# Fgfr1op2, FGFR1 oncogene partner 2 homolog in Mus musculus

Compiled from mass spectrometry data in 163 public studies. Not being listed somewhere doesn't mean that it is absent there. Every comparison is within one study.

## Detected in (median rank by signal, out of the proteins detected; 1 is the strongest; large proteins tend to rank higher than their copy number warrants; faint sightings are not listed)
femur: no. 1400 of 6200 (1 study)
pelvis: no. 1400 of 6100 (1 study)
forearm bone: no. 1500 of 6400 (1 study)
lung neutrophils: no. 1600 of 4200 (1 study)
Y1 cells: no. 1400 of 3400 (1 study)
frontal cortex: no. 1800 of 5400 (2 studies, 1800 to 1900)
hepatoma cells: no. 2400 of 8600 (1 study)
Th17 cells: no. 2100 of 6000 (1 study)
activated splenocytes: no. 2100 of 5000 (1 study)
calvaria: no. 2000 of 4600 (1 study)
striatum: no. 2400 of 6500 (5 studies, 2100 to 4400)
C2C12 myotubes: no. 2200 of 5300 (2 studies, 1000 to 3300)
lymph node T cells: no. 2500 of 7000 (1 study)
γδT17 cells: no. 2400 of 6100 (1 study)
colon epithelium (Mus musculus with Citrobacter rodentium): no. 2500 of 6300 (1 study)
CD8+ T cells: no. 2600 of 6700 (11 studies, middle half 2400 to 3100)
pre-B cells: no. 1800 of 3000 (2 studies, 1600 to 1900)
splenic red pulp macrophages: no. 2600 of 6400 (1 study)
CD4+ T cells: no. 2800 of 7100 (7 studies, 2200 to 3100)
spleen B cells: no. 2700 of 5900 (2 studies, 2600 to 2700)
peritoneal macrophages: no. 3000 of 6800 (1 study)
hematopoietic progenitor cells: no. 3000 of 6600 (1 study)
colon epithelial cells: no. 3200 of 7300 (2 studies, 2800 to 3500)
kidney tubules: no. 3000 of 6600 (1 study)
blood basophils: no. 2300 of 3700 (1 study)
ML-1 cells: no. 3300 of 7100 (1 study)
marginal zone B cells: no. 2700 of 4900 (1 study)
splenic marginal zone B cells: no. 2700 of 4900 (1 study)
spleen T cells: no. 2300 of 3300 (1 study)
natural killer cells: no. 2700 of 4600 (2 studies, 2200 to 3100)
bone marrow neutrophils: no. 2500 of 4100 (2 studies, 2200 to 2900)
intestine: no. 3500 of 7600 (3 studies, 2600 to 4800)
B cells: no. 3100 of 6000 (3 studies, 2100 to 4400)
spinal cord: no. 3500 of 6900 (1 study)
Hoxb8-derived neutrophils: no. 2600 of 3900 (1 study)
pancreatic cancer organoids: no. 3000 of 5100 (1 study)
immortalized bone marrow-derived macrophages: no. 2900 of 4800 (2 studies, 2400 to 3500)
cerebral cortex: no. 3500 of 6900 (6 studies, 540 to 5300)
cytotoxic T cells: no. 3500 of 6700 (4 studies, 3400 to 3700)
blood progenitor cells: no. 3900 of 8300 (1 study)
Hepa 1-6 cells: no. 3800 of 7800 (1 study)
spleen: no. 3900 of 8200 (6 studies, 2400 to 5000)
MIN6 cells: no. 4000 of 8300 (1 study)
skeletal muscle: no. 3100 of 5100 (2 studies, 2600 to 3700)
cerebellum: no. 3600 of 6800 (2 studies, 2500 to 4700)
Th2 cells: no. 3700 of 7200 (2 studies)
T cells: no. 3500 of 6100 (3 studies, 2800 to 4200)
preMegE bone marrow progenitors: no. 2900 of 4200 (1 study)
bone marrow-derived macrophages: no. 4000 of 7800 (1 study)
embryonic fibroblasts: no. 4300 of 8800 (3 studies, 4300 to 6000)
intestinal epithelial cells: no. 3900 of 7300 (1 study)
brain: no. 3800 of 6900 (14 studies, middle half 2700 to 4100)
cortical neurons: no. 4300 of 8600 (1 study)
prefrontal cortex: no. 3700 of 6400 (1 study)
hypothalamus: no. 3700 of 6300 (2 studies, 3300 to 4100)
thymus: no. 4100 of 7900 (2 studies, 4100 to 4200)
spinal cord stem cell cultures: no. 4100 of 7700 (1 study)
retina: no. 4100 of 7700 (1 study)
spermatocytes: no. 3900 of 7000 (1 study)
mast cells: no. 3800 of 6600 (1 study)
hippocampus: no. 3900 of 6700 (10 studies, middle half 2600 to 4800)
peritoneal exudate cells: no. 3300 of 4700 (1 study)
peritoneal mast cells: no. 3300 of 4700 (1 study)
testis: no. 4400 of 8600 (3 studies, 3800 to 5900)
adipose tissue: no. 3900 of 6500 (1 study)
activated B cells: no. 4200 of 7800 (2 studies, 3900 to 4500)
ovary: no. 4300 of 7900 (1 study)
Ba/F3 cells: no. 3500 of 5300 (2 studies, 3200 to 3900)
BMA3.1A7 cells: no. 3600 of 5500 (1 study)
glomerulus: no. 4200 of 7400 (2 studies, 3000 to 5500)
pancreatic cancer cells: no. 4200 of 7100 (1 study)
hepatocytes: no. 3800 of 5900 (2 studies, 2200 to 5400)
MutuDC cells: no. 4100 of 6400 (1 study)
kidney: no. 4800 of 8600 (2 studies, 4500 to 5100)
embryonic stem cells: no. 4100 of 6300 (2 studies, 2600 to 5700)
colon: no. 4500 of 7500 (1 study)
NIH-3T3 cells: no. 4100 of 6200 (2 studies, 3600 to 4600)
mammary xenograft tumor (Homo sapiens with Mus musculus): no. 4700 of 8100 (1 study)
liver: no. 4300 of 6600 (9 studies, middle half 3200 to 5500)
spermatogonia: no. 4600 of 7300 (1 study)
podocytes: no. 4600 of 7400 (1 study)
dorsal root ganglion: no. 5100 of 8800 (2 studies, 5000 to 5200)
stomach: no. 4900 of 8000 (2 studies, 3900 to 5800)
sciatic nerve: no. 4500 of 6800 (2 studies, 4400 to 4600)
round spermatids: no. 4600 of 7000 (1 study)
spinal cord macrophages: no. 5000 of 8400 (1 study)
neural progenitor cells: no. 4400 of 6300 (1 study)
heart: no. 4500 of 6500 (3 studies, 2400 to 5000)
glomeruli: no. 5500 of 9700 (1 study)
lung: no. 5000 of 8200 (6 studies, 1900 to 6700)
kidney glomerulus: no. 5400 of 8800 (1 study)
pancreas: no. 5200 of 7900 (1 study)
thalamus: no. 5600 of 8800 (1 study)
fibroblasts: no. 5400 of 7900 (1 study)
BV-2 cells: no. 5700 of 8100 (1 study)
neuroblastoma tumor: no. 5700 of 8200 (2 studies, 4300 to 7100)
primary neurons: no. 6100 of 9200 (1 study)

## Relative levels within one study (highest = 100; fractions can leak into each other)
brain 100, kidney 64, liver 52

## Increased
primary B cells from mouse lymph nodes, activated in culture; rapamycin vs no rapamycin, both with anti-IgM + anti-CD40 + IL-4: 1.8× (n=3)
brain of C57BL/6J mice; 4 weeks vs 1 week of age: 2.2× (n=9)
EpCAM+ colonic epithelial cells sorted from distal colon of C57BL/6 mice; wild-type C. rodentium-attached cells (6 dpi) vs uninfected: 1.8× (n=3)
EpCAM+ colonic epithelial cells sorted from distal colon of C57BL/6 mice; CRM12 C. rodentium-attached cells (6 dpi) vs uninfected: 2× (n=3)
neutrophils differentiated from mouse Hoxb8 cells for 4 days vs mouse Hoxb8 cell-derived progenitors, before differentiation; day 4 neutrophils vs day 0 progenitors, control cells: 1.9× (n=3)
mouse MH22a hepatoma cells; tirapazamine-resistant subline (kept in 5 µM tirapazamine) vs parental line: 1.5× (n=3)
spleen of C57BL/6J mice; 4 weeks vs 1 week of age: 1.5× (n=10)

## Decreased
primary B cells from mouse lymph nodes; activated vs naive: 1.7× (n=3)
CD19+ B cells sorted from lymph nodes of adult C57BL/6 mice; LPS and IL-4 (24 h) vs naive: 1.5× (n=3)
B cells purified from lymph nodes of adult C57BL/6 mice; anti-CD40 + IL-4 (40 h) vs naive: 1.5× (n=3)
B cells purified from lymph nodes of adult C57BL/6 mice; anti-IgM (40 h) vs naive: 1.5× (n=3)
B cells purified from lymph nodes of adult C57BL/6 mice; anti-IgM + anti-CD40 (40 h) vs naive: 1.7× (n=3)
B cells purified from lymph nodes of adult C57BL/6 mice; anti-IgM + anti-CD40 + IL-4 (40 h) vs naive: 1.8× (n=3)
CD8+ T cells from wild-type mice; CD3/CD28 stimulation for 48 h vs not stimulated, Foxk1 knockout: 2.4× (n=4)
corpus callosum of mice; lysolecithin lesion at 14 dpi vs no injection: quantified only in 0 dpi control (n=5)
immortalized bone-marrow-derived macrophages from mice; Pam3CSK4 (100 ng/mL, 6 h) vs untreated: 2.6× (n=3)
immortalized bone-marrow-derived macrophages from mice; Pam3CSK4 priming then transfected Kdo2-lipid A vs untreated: 2.5× (n=3)
immortalized bone-marrow-derived macrophages from mice; Pam3CSK4 priming then transfected lipid IVa vs untreated: 2.3× (n=3)
liver of mice; advanced NASH (fibrotic) vs normal: 1.6× (n=8)
primary hepatocytes isolated from liver of adult male C57BL/6NTac mice and 2D-cultured vs liver of adult male C57BL/6NTac mice; 24 h 2D culture of primary hepatocytes vs whole liver: 3.4× (n=8)

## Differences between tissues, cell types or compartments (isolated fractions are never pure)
Mus musculus; cerebellum vs frontal cortex: 1.8× lower (n=8)
Mus musculus; dorsal spinal cord vs dorsal root ganglia: 1.5× higher (n=6)
Mus musculus; kidney vs brain: 1.6× lower (n=2)
Mus musculus nuclear extract; kidney vs liver, ZT4: 1.9× higher (n=3)
Mus musculus; liver vs brain: 1.9× lower (n=2)
Mus musculus; pDC vs cDC1: 3× higher (n=4)
Mus musculus; pDC vs cDC2: 1.5× higher (n=4)